# Proteins in the conditioned medium of dog adipose-derived mesenchymal stem cells [1-199 of 399]

Mesenchymal stem cells were isolated from abdominal fat of healthy dogs and expanded in culture. Near-confluent cells were rinsed and kept in serum-free low-glucose medium for 48 hours, either uninfected or after inoculation with canid alphaherpesvirus 1, a herpesvirus of dogs that kills cultured cells. Proteins in the medium were precipitated and identified by label-free mass spectrometry. The sample draws on this secretome experiment without separating infected from uninfected cells.

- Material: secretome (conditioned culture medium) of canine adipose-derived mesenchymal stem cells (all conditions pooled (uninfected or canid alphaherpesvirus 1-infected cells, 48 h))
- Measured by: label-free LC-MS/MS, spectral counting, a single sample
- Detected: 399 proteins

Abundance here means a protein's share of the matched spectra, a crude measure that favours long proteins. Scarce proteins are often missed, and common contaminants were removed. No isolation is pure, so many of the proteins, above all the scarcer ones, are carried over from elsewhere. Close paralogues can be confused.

| rank | gene | protein id | description | abundance (%) |
| --- | --- | --- | --- | --- |
| 1 | COL1A1 | Q9XSJ7 | Collagen alpha-1(I) chain | 2 |
| 2 | VIM | A0A8C0N8E3 | Vimentin | 2 |
| 3 | FN1 | Q28275 | Fibronectin | 1.8 |
| 4 | AHNAK | A0A8C0MJ24 | AHNAK nucleoprotein | 1.7 |
| 5 | FLNA | A0A8C0TBZ3 | Filamin A | 1.7 |
| 6 | PLEC | A0A8I3N0L9 | Plectin | 1.6 |
| 7 | LOC119873859 | A0A8C0SFV4 | Heat shock cognate 71 kDa protein | 1.4 |
| 8 | COL1A2 | O46392 | Collagen alpha-2(I) chain | 1.4 |
| 9 | MYH9 | Q258K2 | Myosin-9 | 1.3 |
| 10 | COL3A1 | A0A8C0MYN9 | Collagen type III alpha 1 chain | 1.2 |
| 11 | ACTB | O18840 | Actin, cytoplasmic 1 | 1.2 |
| 12 | MSN | A0A8C0NFX2 | Moesin | 1 |
| 13 | LMNA | A0A8C0TCD0 | Prelamin-A/C | 0.97 |
| 14 | EEF2 | A0A8C0MEW3 | Elongation factor 2 | 0.87 |
| 15 | HSPA5 | A0A8C0MIT4 | Endoplasmic reticulum chaperone BIP | 0.72 |
| 16 | ENO1 | A0A8P0PFC0 | phosphopyruvate hydratase | 0.72 |
| 17 | ACTN4 | A0A8C0N6D7 | Actinin alpha 4 | 0.72 |
| 18 | PKM | A0A8C0YZ82 | Multifunctional fusion protein | 0.69 |
| 19 | COL5A2 | A0A8C0N620 | Collagen type V alpha 2 chain | 0.66 |
| 20 | ALDOA | A0A8C0R9Z8 | Fructose-bisphosphate aldolase | 0.66 |
| 21 | VCP | A0A8C0NHS9 | Transitional endoplasmic reticulum ATPase | 0.64 |
| 22 | VCL | A0A8C0REK5 | Vinculin | 0.61 |
| 23 | TUBB | A0A8I3MY05 | Tubulin beta chain | 0.61 |
| 24 | COL12A1 | A0A8I3NL35 | Collagen alpha-1(XII) chain | 0.56 |
| 25 | EEF1A1 | A0A8C0NJT4 | Elongation factor 1-alpha | 0.56 |
| 26 | LDHA | A0A8C0PCN9 | L-lactate dehydrogenase | 0.54 |
| 27 | FLNC | A0A8C0SKS1 | Filamin C | 0.54 |
| 28 | LOC119866377 | A0A8C0NXM2 | Tubulin alpha chain | 0.54 |
| 29 | HSPA1 | Q7YQC6 | Heat shock 70 kDa protein 1 | 0.51 |
| 30 | SERPINH1 | A0A8C0SYC6 | Serpin H1 | 0.51 |
| 31 | LGALS3 | P38486 | Galectin-3 | 0.49 |
| 32 | HSP90AA1 | A0A8C0S0X3 | Heat shock protein 90 alpha family class A member 1 | 0.49 |
| 33 | ACTN1 | A0A8I3RT50 | F-actin cross-linking protein | 0.49 |
| 34 | ANXA2 | Q6TEQ7 | Annexin A2 | 0.49 |
| 35 | TAGLN2 | A0A8P0T0V1 | Transgelin | 0.46 |
| 36 | LUM | A0A8C0SV20 | Lumican | 0.46 |
| 37 | PRDX1 | A0A8P0T9C4 | thioredoxin-dependent peroxiredoxin | 0.46 |
| 38 | LTBP2 | A0A8I3P2C0 | Latent-transforming growth factor beta-binding protein 2 | 0.46 |
| 39 | PPIB | A0A8C0NPS7 | Peptidyl-prolyl cis-trans isomerase | 0.43 |
| 40 | A0A8I3N2Z7 | A0A8I3N2Z7 | Fatty acid synthase | 0.43 |
| 41 | SPARC | A0A8C0QBE3 | SPARC | 0.43 |
| 42 | YWHAZ | A0A8I3Q4Y8 | Tyrosine 3-monooxygenase/tryptophan 5-monooxygenase activation protein zeta | 0.43 |
| 43 | A0A8C0RWF7 | A0A8C0RWF7 | Basement membrane-specific heparan sulfate proteoglycan core protein | 0.41 |
| 44 | UBA1 | A0A8I3Q2T9 | Ubiquitin-like modifier-activating enzyme 1 | 0.41 |
| 45 | TAGLN | A0A8C0RDD6 | Transgelin | 0.41 |
| 46 | HNRNPK | A0A8C0PNQ1 | Heterogeneous nuclear ribonucleoprotein K | 0.41 |
| 47 | ANXA1 | A0A8C0PB64 | Annexin | 0.41 |
| 48 | FLNB | A0A8C0PEU4 | Filamin B | 0.41 |
| 49 | P4HB | A0A8C0RUF5 | Protein disulfide-isomerase | 0.38 |
| 50 | PLS3 | A0A8I3P7Y0 | Plastin-3 | 0.38 |
| 51 | EEF1G | A0A8C0TD64 | Elongation factor 1-gamma | 0.38 |
| 52 | PGK1 | A0A8C0Z0D9 | Phosphoglycerate kinase | 0.38 |
| 53 | CCT5 | A0A8C0TIJ9 | T-complex protein 1 subunit epsilon | 0.36 |
| 54 | NCL | A0A8P0SFS6 | Nucleolin | 0.36 |
| 55 | LOC608573 | A0A8C0NJP7 | 14-3-3 protein epsilon | 0.36 |
| 56 | TLN1 | A0A8C0SER8 | Talin 1 | 0.36 |
| 57 | FBN1 | A0A8I3PI20 | Fibrillin-1 | 0.36 |
| 58 | PDIA3 | A0A8C0NPX9 | Protein disulfide-isomerase | 0.36 |
| 59 | THBS1 | A0A8I3PPU8 | Thrombospondin-1 | 0.36 |
| 60 | MAP1B | A0A8I3RQP4 | Microtubule associated protein 1B | 0.36 |
| 61 | A0A8C0M8G0 | A0A8C0M8G0 | Annexin | 0.36 |
| 62 | CLTC | A0A8C0MFZ6 | Clathrin heavy chain | 0.36 |
| 63 | TKT | A0A8P0P403 | transketolase | 0.36 |
| 64 | CKB | P05124 | Creatine kinase B-type | 0.33 |
| 65 | A0A8C0N036 | A0A8C0N036 | NAD(P)H dehydrogenase [quinone] 1 | 0.33 |
| 66 | CFL1 | A0A8C0RK39 | Cofilin 1 | 0.33 |
| 67 | SERPINE1 | A0A8C0SB04 | Plasminogen activator inhibitor 1 | 0.33 |
| 68 | COL5A1 | A0A8P0SNQ1 | Collagen type V alpha 1 chain | 0.33 |
| 69 | HSP90B1 | P41148 | Endoplasmin | 0.33 |
| 70 | TNC | A0A8I3NFV4 | Tenascin | 0.33 |
| 71 | GAPDH | Q28259 | Glyceraldehyde-3-phosphate dehydrogenase | 0.33 |
| 72 | NUCB1 | A0A8C0N737 | Nucleobindin-1 | 0.33 |
| 73 | CALU | A0A8P0P795 | Calumenin | 0.31 |
| 74 | LOC100686930 | A0A8C0QNN5 | T-complex protein 1 subunit beta | 0.31 |
| 75 | A0A8C0LX68 | A0A8C0LX68 | Rab GDP dissociation inhibitor | 0.31 |
| 76 | RPS3 | E2RH47 | Small ribosomal subunit protein uS3 | 0.31 |
| 77 | STIP1 | A0A8C0SPC5 | Stress-induced-phosphoprotein 1 | 0.31 |
| 78 | MAP4 | A0A8C0P3H4 | Microtubule-associated protein | 0.31 |
| 79 | EZR | A0A8C0NG72 | Ezrin | 0.28 |
| 80 | LDHB | A0A8C0QH44 | L-lactate dehydrogenase | 0.28 |
| 81 | PGAM1 | A0A8C0RRN5 | Phosphoglycerate mutase | 0.28 |
| 82 | FBLN1 | A0A8P0P8W2 | Fibulin-1 | 0.28 |
| 83 | COL6A1 | A0A8P0TU51 | Collagen type VI alpha 1 chain | 0.28 |
| 84 | CAPG | A0A8P0TSP9 | Macrophage-capping protein | 0.28 |
| 85 | TPI1 | P54714 | Triosephosphate isomerase | 0.28 |
| 86 | GSN | A0A8I3P0N3 | Gelsolin | 0.28 |
| 87 | PRDX6 | A0A8C0SEH4 | Peroxiredoxin-6 | 0.28 |
| 88 | GPI | A0A8C0M159 | Glucose-6-phosphate isomerase | 0.28 |
| 89 | UBA52 | P63050 | Ubiquitin-ribosomal protein eL40 fusion protein | 0.28 |
| 90 | NPM1 | A0A8C0PRY9 | Nucleophosmin | 0.26 |
| 91 | PTGR1 | A0A8C0MR59 | Prostaglandin reductase 1 | 0.26 |
| 92 | NME1 | Q50KA9 | Nucleoside diphosphate kinase A | 0.26 |
| 93 | TPM1 | A0A8P0NZG0 | Tropomyosin 1 | 0.26 |
| 94 | CCT8 | A0A8I3P949 | T-complex protein 1 subunit theta | 0.26 |
| 95 | A0A8C0RP51 | A0A8C0RP51 | Fibronectin | 0.26 |
| 96 | LOC119876513 | A0A8C0SV37 | T-complex protein 1 subunit eta | 0.26 |
| 97 | TCP1 | A0A8C0NFB2 | T-complex protein 1 subunit alpha | 0.26 |
| 98 | A0A8C0NCM2 | A0A8C0NCM2 | Fascin | 0.26 |
| 99 | ACLY | A0A8C0S4C7 | ATP-citrate synthase | 0.26 |
| 100 | PIR | A0A8C0YXE9 | Pirin | 0.26 |
| 101 | DPYSL3 | A0A8I3PFJ6 | Dihydropyrimidinase like 3 | 0.26 |
| 102 | PSAT1 | A0A8I3RUC9 | Phosphoserine aminotransferase | 0.26 |
| 103 | BGN | O02678 | Biglycan | 0.26 |
| 104 | ANXA5 | A0A0F7RNT6 | Annexin | 0.26 |
| 105 | A0A8C0RFE5 | A0A8C0RFE5 | Laminin G domain-containing protein | 0.26 |
| 106 | LAP3 | A0A8C0M6L4 | Cytosol aminopeptidase | 0.26 |
| 107 | PTK7 | A0A8C0QD72 | Inactive tyrosine-protein kinase 7 | 0.26 |
| 108 | CTSD | Q4LAL9 | Cathepsin D | 0.23 |
| 109 | TPT1 | A0A8C0PBZ8 | Translationally-controlled tumor protein | 0.23 |
| 110 | GARS1 | A0A8C0MSY5 | Glycine--tRNA ligase | 0.23 |
| 111 | GSTP1 | A0A8C0S5S6 | Glutathione S-transferase | 0.23 |
| 112 | PFN1 | A0A8C0PGH0 | Profilin | 0.23 |
| 113 | PSAP | A0A8I3MQM8 | Prosaposin | 0.23 |
| 114 | KPNB1 | A0A8C0Q8I4 | Importin subunit beta-1 | 0.23 |
| 115 | ARHGDIA | A0A8I3RWM1 | Rho GDP-dissociation inhibitor 1 | 0.23 |
| 116 | A0A8C0QJS6 | A0A8C0QJS6 | Galectin | 0.23 |
| 117 | CLIC4 | A0A8C0LWH8 | Chloride intracellular channel protein | 0.23 |
| 118 | DCN | Q29393 | Decorin | 0.23 |
| 119 | THBS2 | A0A8I3NB75 | Thrombospondin-2 | 0.23 |
| 120 | EEF1D | A0A8P0TG83 | Elongation factor 1-delta | 0.23 |
| 121 | LOC119877044 | A0A8C0PLW8 | 60S ribosomal protein L7a | 0.23 |
| 122 | RPS3A | A0A8C0QNL8 | Small ribosomal subunit protein eS1 | 0.23 |
| 123 | LOC100856299 | A0A8C0PVB3 | 60S ribosomal protein L6 | 0.23 |
| 124 | YWHAB | A0A8C0NHC0 | Tyrosine 3-monooxygenase/tryptophan 5-monooxygenase activation protein beta | 0.23 |
| 125 | EIF4A1 | A0A8C0NHT7 | RNA helicase | 0.23 |
| 126 | DPYSL2 | A0A8C0PKC1 | Dihydropyrimidinase-related protein 2 | 0.23 |
| 127 | HNRNPA2B1 | A0A8C0QGK5 | Heterogeneous nuclear ribonucleoproteins A2/B1 | 0.23 |
| 128 | RRBP1 | Q28298 | Ribosome-binding protein 1 | 0.2 |
| 129 | LOC106559170 | A0A8C0N0T1 | Small ribosomal subunit protein uS2 | 0.2 |
| 130 | CCT6A | A0A8C0LVR4 | Chaperonin containing TCP1 subunit 6A | 0.2 |
| 131 | ARPC2 | A0A8I3PPQ5 | Arp2/3 complex 34 kDa subunit | 0.2 |
| 132 | AARS1 | A0A8P0TIT8 | Alanine--tRNA ligase | 0.2 |
| 133 | PEBP1 | Q3YIX4 | Phosphatidylethanolamine-binding protein 1 | 0.2 |
| 134 | APOE | P18649 | Apolipoprotein E | 0.2 |
| 135 | SERPINB1 | A0A8I3P1P3 | Serpin family B member 1 | 0.2 |
| 136 | CALM1 | A0A8C0SAU8 | Calmodulin 1 | 0.2 |
| 137 | SYNCRIP | A0A8C0QMT3 | Synaptotagmin binding cytoplasmic RNA interacting protein | 0.2 |
| 138 | IQGAP1 | A0A8C0RAA7 | Ras GTPase-activating-like protein IQGAP1 | 0.2 |
| 139 | CCT3 | A0A8C0T730 | T-complex protein 1 subunit gamma | 0.2 |
| 140 | RNH1 | A0A8C0TL53 | Ribonuclease/angiogenin inhibitor 1 | 0.2 |
| 141 | A0A8C0N3R9 | A0A8C0N3R9 | Thioredoxin | 0.2 |
| 142 | EEF1B2 | A0A8P0TTN3 | Elongation factor 1-beta | 0.18 |
| 143 | STAMBP | A0A8C0P1F0 | Actin gamma 2, smooth muscle | 0.18 |
| 144 | PPIA | A0A8C0Z523 | Peptidyl-prolyl cis-trans isomerase A | 0.18 |
| 145 | EIF5A | A0A8C0NA08 | Eukaryotic translation initiation factor 5A | 0.18 |
| 146 | HNRNPA1 | A0A8C0PM43 | Heteroous nuclear ribonucleoprotein A1 | 0.18 |
| 147 | WDR1 | A0A8I3RQX4 | WD repeat-containing protein 1 | 0.18 |
| 148 | FTL | Q53VB8 | Ferritin light chain | 0.18 |
| 149 | MDH1 | A0A8I3P822 | Malate dehydrogenase 1 | 0.18 |
| 150 | AKR1B1 | A0A8C0RIR1 | Aldo-keto reductase family 1 member B1 | 0.18 |
| 151 | SPTAN1 | A0A8I3Q1F4 | Spectrin alpha chain, non-erythrocytic 1 | 0.18 |
| 152 | RACK1 | A0A8C0N4R3 | Small ribosomal subunit protein RACK1 | 0.18 |
| 153 | FDPS | A0A8C0PL88 | Farnesyl pyrophosphate synthase | 0.18 |
| 154 | SERPINB6 | A0A8C0T7M8 | Serpin B6 | 0.18 |
| 155 | CAPN2 | A0A8I3NF92 | Calpain-2 catalytic subunit | 0.18 |
| 156 | NUDC | A0A8C0PXV1 | Nuclear migration protein nudC | 0.18 |
| 157 | VAT1 | A0A8C0LX65 | Synaptic vesicle membrane protein VAT-1 homolog | 0.18 |
| 158 | G6PD | A0A8I3Q7C5 | Glucose-6-phosphate 1-dehydrogenase | 0.18 |
| 159 | HSPA4 | Q2TFN9 | Heat shock 70 kDa protein 4 | 0.18 |
| 160 | CCT4 | A0A8C0NST9 | T-complex protein 1 subunit delta | 0.18 |
| 161 | LOC106559694 | A0A8C0PIZ3 | Glyceraldehyde-3-phosphate dehydrogenase | 0.15 |
| 162 | SERPINE2 | A0A8P0TUR7 | Serpin family E member 2 | 0.15 |
| 163 | MYL6 | A0A8C0RKV4 | Myosin light chain 6 | 0.15 |
| 164 | CRYAB | A0A8C0Q8G4 | Alpha-crystallin B chain | 0.15 |
| 165 | CSTB | A0A8C0PP51 | Cystatin B | 0.15 |
| 166 | CAP1 | A0A8C0YXX5 | Adenylyl cyclase-associated protein | 0.15 |
| 167 | RPL10A | A0A8C0SRI0 | Ribosomal protein | 0.15 |
| 168 | RPL4 | Q28346 | Large ribosomal subunit protein uL4 | 0.15 |
| 169 | EPRS1 | A0A8P0SFT2 | Bifunctional glutamate/proline--tRNA ligase | 0.15 |
| 170 | PDLIM7 | A0A8C0M6F0 | Drebrin | 0.15 |
| 171 | SND1 | A0A8P0S7M3 | Staphylococcal nuclease domain-containing protein | 0.15 |
| 172 | ZYX | A0A8C0Q2X9 | Zyxin | 0.15 |
| 173 | ACTR3 | A0A8C0NRX8 | Actin related protein 3 | 0.15 |
| 174 | GPC1 | A0A8P0PP94 | Glypican-1 | 0.15 |
| 175 | A0A8C0N3K8 | A0A8C0N3K8 | RNA-binding S4 domain-containing protein | 0.15 |
| 176 | THOP1 | A0A8C0MK53 | Thimet oligopeptidase | 0.15 |
| 177 | MMP2 | A0A8C0MCF2 | 72 kDa type IV collagenase | 0.15 |
| 178 | IGFBP5 | A0A8C0P225 | Insulin like growth factor binding protein 5 | 0.15 |
| 179 | LOC119870527 | A0A8C0M4F4 | Chloride intracellular channel protein | 0.15 |
| 180 | HSPH1 | A0A8C0PBA6 | Heat shock protein 105 kDa | 0.15 |
| 181 | SERBP1 | A0A8C0RZ75 | SERPINE1 mRNA binding protein 1 | 0.15 |
| 182 | IPO7 | A0A8C0S297 | Importin 7 | 0.15 |
| 183 | LRP1 | A0A8C0S9N5 | Prolow-density lipoprotein receptor-related protein 1 | 0.15 |
| 184 | IPO5 | A0A8C0SVM7 | Importin-5 | 0.15 |
| 185 | COL6A2 | A0A8C0T5Q7 | Collagen alpha-2(VI) chain | 0.15 |
| 186 | RPLP0 | A0A8C0T9H8 | 60S acidic ribosomal protein P0 | 0.15 |
| 187 | IGFBP7 | A0A8I3P1V2 | Insulin-like growth factor-binding protein 7 | 0.15 |
| 188 | PDIA4 | A0A8I3RYV6 | Protein disulfide-isomerase A4 | 0.15 |
| 189 | beta APP | Q6RH28 | Amyloid-beta A4 protein | 0.13 |
| 190 | ACTR2 | A0A8C0Q5U2 | Actin-related protein 2 | 0.13 |
| 191 | YWHAG | A0A8C0MSV9 | Tyrosine 3-monooxygenase/tryptophan 5-monooxygenase activation protein gamma | 0.13 |
| 192 | PNP | A0A8C0MLT7 | Purine nucleoside phosphorylase | 0.13 |
| 193 | RPL24 | A0A8C0NRA6 | Large ribosomal subunit protein eL24 | 0.13 |
| 194 | FABP3 | A0A8C0P6B4 | Fatty acid binding protein 3 | 0.13 |
| 195 | PDCD6IP | A0A8C0PIN7 | Programmed cell death 6-interacting protein | 0.13 |
| 196 | RAB1A | P62822 | Ras-related protein Rab-1A | 0.13 |
| 197 | RPS16 | A0A8C0SJ93 | Small ribosomal subunit protein uS9 | 0.13 |
| 198 | CLTA | A0A8C0SKM9 | Clathrin light chain | 0.13 |
| 199 | UCHL1 | A0A8I3MS47 | Ubiquitin carboxyl-terminal hydrolase | 0.13 |

Fibrillar collagens I, III and V, the fibril-associated collagen XII, fibronectin, lumican, SPARC and the perlecan core protein reflect the extracellular matrix that these fibroblast-like cells deposit and release. Much of the list is intracellular, including vimentin, filamins, plectin, AHNAK, actin, heat shock proteins and glycolytic enzymes. This suggests that the medium also holds contents of lysed or damaged cells, as expected in serum-free culture and after virus-induced cell rounding and death.